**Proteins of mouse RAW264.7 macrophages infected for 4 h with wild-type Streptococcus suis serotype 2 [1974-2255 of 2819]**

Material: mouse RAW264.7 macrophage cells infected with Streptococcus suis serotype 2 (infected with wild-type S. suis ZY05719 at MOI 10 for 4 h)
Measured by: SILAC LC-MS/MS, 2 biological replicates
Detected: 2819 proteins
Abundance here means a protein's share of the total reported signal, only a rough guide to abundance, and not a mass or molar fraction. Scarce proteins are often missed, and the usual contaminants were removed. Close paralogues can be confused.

Ctnnbl1: 26 ppm
Dlc1: 26 ppm, seen in 1 of 2
Trmt6: 26 ppm, seen in 1 of 2
Mrpl11: 26 ppm, seen in 1 of 2
Heatr3: 26 ppm
Ubtf: 26 ppm
Cuedc2: 26 ppm
Fam50a: 26 ppm
Hmbs: 26 ppm
Ptpn11: 26 ppm
Exosc5: 26 ppm
Rps6ka1: 26 ppm
Dhrs7b: 26 ppm
Max: 25 ppm
Nbeal1: 25 ppm
Gins3: 25 ppm
Timm44: 25 ppm, seen in 1 of 2
Atp6ap1: 25 ppm
Ppp6r3: 25 ppm, seen in 1 of 2
Cpd: 25 ppm, seen in 1 of 2
Nlrp4g: 25 ppm, seen in 1 of 2
Hip1: 25 ppm
Tmtc3: 25 ppm
Chchd4: 25 ppm
Setd3: 25 ppm
Vrk2: 25 ppm, seen in 1 of 2
Noc2l: 25 ppm
Faf2: 25 ppm, seen in 1 of 2
Numb: 25 ppm
Pdhx: 25 ppm
Cul1: 25 ppm
Nceh1: 24 ppm
Cnpy3: 24 ppm
Syk: 24 ppm
Pef1: 24 ppm
Armc10: 24 ppm
Nup35: 24 ppm
Ddx10: 24 ppm
Cpsf3: 24 ppm, seen in 1 of 2
Ndrg1: 24 ppm
Ptbp3: 24 ppm
Pak1: 24 ppm
Ifi30: 24 ppm
Snw1: 24 ppm
Nup107: 24 ppm
Dnpep: 24 ppm
Znrd2: 24 ppm
Spg21: 23 ppm
Rbm28: 23 ppm
Golga5: 23 ppm, seen in 1 of 2
Ppp1r12a: 23 ppm, seen in 1 of 2
Lrrc40: 23 ppm
Bcat1: 23 ppm
Chlsn: 23 ppm
Cmss1: 23 ppm
Znf326: 23 ppm
Mapk14: 23 ppm
Ank3: 23 ppm, seen in 1 of 2
Vps11: 23 ppm
Cux1: 23 ppm
Ube2s: 23 ppm
Nudt9: 23 ppm
Nmi: 23 ppm
Mdc1: 23 ppm
Dnajc10: 23 ppm
Fcgbp: 23 ppm, seen in 1 of 2
Arhgef6: 23 ppm
Comt: 23 ppm
Ndufs4: 23 ppm
Rab4a: 23 ppm
Cnot7: 23 ppm
Utp20: 22 ppm
Baz1a: 22 ppm, seen in 1 of 2
Basp1: 22 ppm
Samm50: 22 ppm
Dap3: 22 ppm
Tkfc: 22 ppm, seen in 1 of 2
Larp7: 22 ppm
Mtarc2: 22 ppm, seen in 1 of 2
Tjp2: 22 ppm
Mark2: 22 ppm, seen in 1 of 2
Pqbp1: 22 ppm, seen in 1 of 2
Ddx3x/D1Pas1: 22 ppm, seen in 1 of 2
Fosl1: 22 ppm
Spc25: 22 ppm
Mov10: 22 ppm
Camk2d: 22 ppm
Poldip3: 22 ppm
Abcf3: 22 ppm
Htatip2: 22 ppm
Smchd1: 22 ppm, seen in 1 of 2
Gfus: 22 ppm
Pym1: 22 ppm
Mrps27: 22 ppm
Ifi44: 22 ppm
Qki: 22 ppm, seen in 1 of 2
Khdc4: 22 ppm, seen in 1 of 2
Ccdc168: 22 ppm, seen in 1 of 2
Ubap2: 22 ppm
Mrpl37: 22 ppm, seen in 1 of 2
Urb2: 22 ppm, seen in 1 of 2
Oas2: 22 ppm, seen in 1 of 2
Nelfb: 22 ppm, seen in 1 of 2
Lsm14a: 22 ppm, seen in 1 of 2
Usp25: 22 ppm, seen in 1 of 2
Msra: 21 ppm
Czib: 21 ppm
Aldh1l2: 21 ppm
Nubp2: 21 ppm
Btf3l4: 21 ppm
Sin3a: 21 ppm
Ccdc134: 21 ppm
Tmx2: 21 ppm
Mrps15: 21 ppm
Ebna1bp2: 21 ppm
Itm2c: 21 ppm
Sp140l2: 21 ppm
Dus3l: 21 ppm, seen in 1 of 2
Ube2v2: 21 ppm
Dhrs1: 21 ppm
Edf1: 21 ppm
Irgm1: 21 ppm, seen in 1 of 2
Rock2: 21 ppm, seen in 1 of 2
Git2: 21 ppm
Lyrm4: 21 ppm, seen in 1 of 2
Commd10: 21 ppm
Fundc2: 21 ppm
Tgfb1: 21 ppm
Exosc3: 21 ppm
Ethe1: 21 ppm, seen in 1 of 2
Myh14: 21 ppm
Exosc2: 21 ppm, seen in 1 of 2
Adi1: 21 ppm
Dhrsx: 21 ppm
Tnfaip8l2: 21 ppm
Lsg1: 20 ppm, seen in 1 of 2
Lgals8: 20 ppm, seen in 1 of 2
Eef1akmt4-Ece2: 20 ppm
Ca13: 20 ppm
Rap1a: 20 ppm
Rpia: 20 ppm, seen in 1 of 2
Mrps9: 20 ppm
Mrpl46: 20 ppm
Commd3: 20 ppm, seen in 1 of 2
Lsm8: 20 ppm
Rrs1: 20 ppm, seen in 1 of 2
Atad1: 20 ppm
Acot9/Acot10: 20 ppm
Nrbp1: 20 ppm
Git1: 20 ppm
Syne1: 20 ppm
Vcpip1: 20 ppm, seen in 1 of 2
Stxbp1: 20 ppm
Abhd11: 20 ppm
Emc4: 20 ppm, seen in 1 of 2
Grk2: 20 ppm
Rab9a: 20 ppm
Mrps7: 20 ppm
Smarcb1: 20 ppm, seen in 1 of 2
Mmut: 20 ppm, seen in 1 of 2
Ptgr2: 20 ppm
Prkaa1: 20 ppm
Ptpn23: 20 ppm
Bckdhb: 20 ppm
Usp10: 20 ppm
Cwc27: 20 ppm, seen in 1 of 2
Pigt: 20 ppm, seen in 1 of 2
Nup160: 20 ppm, seen in 1 of 2
Emc7: 19 ppm
Hectd1: 19 ppm
Rbm12: 19 ppm, seen in 1 of 2
Dnajc24: 19 ppm
Rab11fip4: 19 ppm
Nhp2: 19 ppm, seen in 1 of 2
Card9: 19 ppm, seen in 1 of 2
Plrg1: 19 ppm
Dnajb6: 19 ppm
Carm1: 19 ppm, seen in 1 of 2
Gtpbp1: 19 ppm
Enoph1: 19 ppm
Bop1: 19 ppm
Fgd3: 19 ppm
Hdac2: 19 ppm
Wdhd1: 19 ppm, seen in 1 of 2
Nek7: 19 ppm, seen in 1 of 2
Ccs: 19 ppm, seen in 1 of 2
Ttn: 19 ppm, seen in 1 of 2
Drg2: 19 ppm
Sap18: 19 ppm
Lyn: 19 ppm, seen in 1 of 2
Dnajc13: 18 ppm
Trip12: 18 ppm
Clptm1: 18 ppm, seen in 1 of 2
Shc1: 18 ppm, seen in 1 of 2
Pde12: 18 ppm
Top2a: 18 ppm
Golga2: 18 ppm, seen in 1 of 2
Ccdc47: 18 ppm
Iqgap3: 18 ppm
Ptgr1/Ccndbp1: 18 ppm
Scamp1: 18 ppm
Nmd3: 18 ppm, seen in 1 of 2
Dnase2: 18 ppm
Gabpa: 18 ppm
Alkbh3: 18 ppm
Plgrkt: 18 ppm
Ap2a2: 18 ppm, seen in 1 of 2
Elac2: 18 ppm
Dgkz: 18 ppm, seen in 1 of 2
Ddx41: 18 ppm, seen in 1 of 2
Stk3: 18 ppm, seen in 1 of 2
Rab10: 18 ppm
Smyd5: 18 ppm, seen in 1 of 2
Mrpl10: 18 ppm
Eif4e2: 18 ppm
Endod1: 18 ppm, seen in 1 of 2
Rbbp5: 18 ppm, seen in 1 of 2
Tsfm: 18 ppm, seen in 1 of 2
Timm23: 18 ppm, seen in 1 of 2
Lnpep: 18 ppm
Arl6ip1: 18 ppm
Eral1: 18 ppm, seen in 1 of 2
Arap1: 18 ppm
Wdr11: 18 ppm
Qtrt1: 17 ppm
Abcb1b: 17 ppm
Dcp1a: 17 ppm, seen in 1 of 2
Slirp: 17 ppm, seen in 1 of 2
Ube2e1/Ube2e3/Ube2e2: 17 ppm
Gltp: 17 ppm
Cherp: 17 ppm
Magt1: 17 ppm, seen in 1 of 2
Ccdc43: 17 ppm
Nudt2: 17 ppm
Mrpl50: 17 ppm, seen in 1 of 2
Tsnax: 17 ppm
Rab3gap1: 17 ppm, seen in 1 of 2
Itga5: 17 ppm, seen in 1 of 2
Faim: 17 ppm
Poglut2: 17 ppm
Vps33a: 17 ppm, seen in 1 of 2
Kif4: 17 ppm, seen in 1 of 2
Prkar2a: 17 ppm, seen in 1 of 2
Trmt13: 17 ppm
Stag2: 17 ppm
Ptpra: 17 ppm
Rab5b: 17 ppm
Cpne1/Cpne3: 17 ppm, seen in 1 of 2
Trim33: 17 ppm, seen in 1 of 2
Pus1: 17 ppm
Psmd5: 17 ppm
Dnaaf10: 17 ppm, seen in 1 of 2
Slain2: 17 ppm
Trmt61a: 17 ppm
Os9: 17 ppm
Srrm1: 16 ppm, seen in 1 of 2
Sptbn1: 16 ppm
Srsf2: 16 ppm, seen in 1 of 2
Mef2d: 16 ppm, seen in 1 of 2
Dhx29: 16 ppm, seen in 1 of 2
Sart1: 16 ppm
Mrps17: 16 ppm, seen in 1 of 2
Exosc1: 16 ppm
Agk: 16 ppm
Eif2s3y: 16 ppm, seen in 1 of 2
Nufip2: 16 ppm, seen in 1 of 2
Ociad1: 16 ppm
Tnip3: 16 ppm
Tfe3: 16 ppm, seen in 1 of 2
Arfgef2/Arfgef1: 16 ppm, seen in 1 of 2
Gdi1: 16 ppm
Rwdd4: 16 ppm
Rrp15: 16 ppm
Them6: 16 ppm
Syap1: 16 ppm
Ash2l: 16 ppm
Paf1: 16 ppm, seen in 1 of 2
Sephs1: 16 ppm
Agap3/Agap1: 16 ppm
Sh3gl1/Sh3gl2: 16 ppm
Gnaq: 16 ppm
Kri1: 16 ppm, seen in 1 of 2